**Polar metabolites in baseline stool of peanut-allergic young children later not desensitized (positive-ion LC-MS)**

Stool was collected from children aged one to four with peanut allergy at the start of a randomized trial comparing daily peanut-flour oral immunotherapy with an oat-flour placebo. After more than two years of dosing and then six months of strict avoidance, each child took a food challenge and was classed by outcome. This group neither passed the challenge at the end of dosing nor after avoidance, and the samples shown were taken before any dosing began.

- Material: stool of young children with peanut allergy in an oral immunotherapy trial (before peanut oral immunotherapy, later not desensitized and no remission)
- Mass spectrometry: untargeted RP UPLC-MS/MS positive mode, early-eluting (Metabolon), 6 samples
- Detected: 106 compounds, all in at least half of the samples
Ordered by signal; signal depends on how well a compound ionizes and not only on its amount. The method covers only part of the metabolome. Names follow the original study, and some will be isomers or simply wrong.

- Isoleucine
- Glutamic acid
- Valine
- Phenylalanine
- Proline
- Methionine
- Alanine
- Lysine
- Deoxycarnitine
- Citrulline
- Threonine
- 2-Piperidinone
- Pipecolic acid
- 5-Aminovaleric acid
- Tryptophan
- Imidazolepropionic acid
- Serine
- Glutamine
- N-Methylproline
- Aspartic acid
- N-Acetylcadaverine
- Choline
- Nicotinic acid
- 1-Methyl-5-imidazoleacetic acid
- Xanthine
- Glycine
- Ornithine
- Urocanic acid
- beta-Alanine
- Glycylvaline
- N,N-Dimethyl-5-aminovaleric acid
- Pantothenic acid
- Alanylproline
- Methionine sulfoxide
- Glycylproline
- Arginine
- Asparagine
- Pyridoxamine
- Carboxyethyl-GABA
- N-Acetylglucosamine or N-Acetylgalactosamine
- N1-Acetylspermidine or N8-Acetylspermidine
- 1-Methyl-5-imidazolelactic acid
- N1,N8-Diacetylspermidine (tentative)
- N-Acetylglutamic acid
- Carnitine
- Guanine
- Glycylisoleucine
- Thiamine
- Glycylleucine
- N-alpha-Acetylornithine
- Fructosyllysine
- N6,N6,N6-Trimethyllysine
- Taurine
- N-Butyryllysine
- Adenine
- N-Acetylputrescine
- 4-Guanidinobutanoic acid
- Imidazoleacetic acid
- 5-Hydroxypicolinic acid
- Methylphosphate
- Cytidine
- N-Methylpipecolic acid
- N-Acetylarginine
- Trimethylamine N-oxide
- N-Acetylhistidine
- N-Acetylneuraminic acid
- Dimethylglycine
- Creatine
- Prolylproline
- cis-Urocanic acid
- Riboflavin
- 1-Methyladenine
- 3-Amino-2-piperidone
- N6-Methyllysine
- N-Methylalanine
- Oxindolylalanine
- Glutamic acid 5-methyl ester
- Prolylalanine
- Cysteine
- Spermidine
- Valylleucine
- gamma-Glutamylmethionine
- 2-Hydroxyglutaric acid
- Glycerophosphoethanolamine
- Anserine
- gamma-Glutamyl-epsilon-lysine
- Deoxycytidine
- Cyclo(His-Pro)
- Phloretin
- Imidazolelactic acid
- Pseudouridine
- Alanylleucine
- Pterin
- Argininic acid (tentative)
- Thioproline
- Acisoga
- 2-Oxoarginine (tentative)
- Phe-Ala
- Nicotinamide
- S-Methylcysteine
- 2-Iminopiperidine
- Phe-Gly
- Glycerol 3-phosphate
- Leucylglutamine (tentative)
- 3-Sulfoalanine
- Glycerophosphoinositol (tentative)

Free amino acids, led by isoleucine, glutamic acid, valine, phenylalanine and proline, rank highest, in line with bacterial breakdown of dietary and host protein in the gut. Lysine fermentation products made by gut bacteria, such as 5-aminovaleric acid, 2-piperidinone, pipecolic acid and N-acetylcadaverine, also rank high.